Title: Mylk3 – Myosin light chain kinase 3 in Mus musculus

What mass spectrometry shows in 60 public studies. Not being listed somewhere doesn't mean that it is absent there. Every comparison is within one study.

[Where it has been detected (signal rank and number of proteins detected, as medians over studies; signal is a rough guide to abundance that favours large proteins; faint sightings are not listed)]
* aortic root  #180 of 2400 (1 study)
* left atrium  #420 of 5300 (2 studies, 240 to 600)
* right atrium  #460 of 5500 (2 studies, 280 to 650)
* heart infarct border zone  #410 of 2900 (1 study)
* right ventricle  #580 of 4800 (4 studies, 400 to 660)
* left ventricle  #580 of 4700 (6 studies, 380 to 880)
* cardiomyocytes  #790 of 5500 (3 studies, 470 to 1700)
* heart left ventricle  #560 of 2500 (8 studies, middle half 460 to 710)
* heart  #660 of 3500 (28 studies, middle half 550 to 1400)
* spleen  #2100 of 8300 (3 studies, 980 to 4200)
* cardiac outflow tract  #1900 of 6200 (1 study)
* reticulocytes  #1600 of 2700 (1 study)
* liver  #3900 of 8200 (2 studies, 3200 to 4600)
* lung  #4100 of 9100 (2 studies, 1800 to 6300)
* neural progenitor cells  #3800 of 6300 (1 study)
* thoracic aorta  #4400 of 7900 (1 study)
* glomeruli  #5200 of 9700 (1 study)

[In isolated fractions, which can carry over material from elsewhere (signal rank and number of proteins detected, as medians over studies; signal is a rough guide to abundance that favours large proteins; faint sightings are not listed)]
* heart left ventricle, soluble fraction  #240 of 3800 (1 study)
* heart, decellularized extracellular matrix  #340 of 2600 (1 study)
* heart, membranes  #510 of 3800 (2 studies, 330 to 700)

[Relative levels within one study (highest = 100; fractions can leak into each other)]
* heart 100, spleen 14

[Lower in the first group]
* FACS-sorted blood progenitor cells from mice | GATA-2 -77 enhancer mutant vs wild type | 14-fold (n=3)
* tibial bone marrow of adult male C57BL/6JCrl mice | adenine-induced chronic kidney disease vs control diet, both vehicle-treated | 1.6-fold (n=5)
* hearts of 26-day-old Bud23 fl/fl mice | Bud23 knockout (Mck-Cre) vs Cre-negative littermate control | 1.6-fold (n=3)
* hearts of C57BL/6J mice | Ant1 knockout vs wild type | quantified only in wild type (n=3)
* hearts of mice | Rbm20-R636Q homozygous (DCM) vs wild type, both given PBS | 1.3-fold (n=4)
* NP-40 soluble fraction of left ventricles of 14-17 week old mice | Rbm20 P635L knock-in vs wild type | 1.5-fold (n=6)
* right ventricle of mice | Pkp2 conditional knockout vs control | 1.6-fold (n=5)
* right ventricle of adult mice | high-fat diet, L-NAME and chronic hypoxia vs standard chow diet | 1.8-fold (n=4)
* right ventricle of adult mice | chronic hypoxia added to high-fat diet and L-NAME vs high-fat diet and L-NAME alone | 1.6-fold (n=5)
* spleen of C57BL/6J mice | 4 weeks vs 1 week of age | 1.8-fold (n=10)